Transmembrane and coiled-coil domain-containing protein 2 (TMCO2) in Homo sapiens

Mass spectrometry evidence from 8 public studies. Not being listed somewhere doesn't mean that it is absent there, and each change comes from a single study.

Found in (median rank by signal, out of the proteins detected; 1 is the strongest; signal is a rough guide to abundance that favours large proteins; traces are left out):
* semen — rank 280 of 1800 (1 study)
* sperm — rank 460 of 4000 (7 studies, 92 to 3300)
* seminal plasma — rank 520 of 780 (1 study)
* testis — rank 2700 of 5700 (1 study)